TGFB1I1, Transforming growth factor beta-1-induced transcript 1 protein in Sus scrofa

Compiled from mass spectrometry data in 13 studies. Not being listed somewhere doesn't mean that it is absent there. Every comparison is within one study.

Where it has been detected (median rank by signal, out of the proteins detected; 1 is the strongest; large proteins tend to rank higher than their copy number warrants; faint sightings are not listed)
- artery; rank 130 of 2100 (1 study)
- lung lower lobe; rank 420 of 3200 (1 study)
- lung; rank 540 of 4200 (2 studies, 530 to 560)
- lung upper lobe; rank 500 of 2900 (1 study)
- lung; rank 780 of 4600 (1 study)
- blood plasma; rank 660 of 1000 (1 study)
- glomerulus; rank 840 of 1400 (1 study)
- longissimus dorsi muscle; rank 2200 of 5100 (1 study)
- skeletal muscle; rank 2000 of 3000 (1 study)
- heart left ventricle; rank 2200 of 3500 (1 study)
- liver; rank 3100 of 5600 (1 study)
- pancreas; rank 3800 of 6900 (1 study)

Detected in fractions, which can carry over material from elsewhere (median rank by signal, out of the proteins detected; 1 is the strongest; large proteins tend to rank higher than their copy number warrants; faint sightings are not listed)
- stomach, decellularized extracellular matrix; rank 74 of 660 (1 study)
- artery, decellularized extracellular matrix; rank 210 of 2400 (1 study)
- small intestine, decellularized extracellular matrix; rank 130 of 730 (1 study)

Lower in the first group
- longissimus dorsi muscle of large-body Lijiang pigs; 6 months vs 0 months old, large-body Lijiang pigs: 2x (n=3)
- longissimus dorsi muscle of small-body Lijiang pigs; 6 months vs 0 months old, small-body Lijiang pigs: 2x (n=3)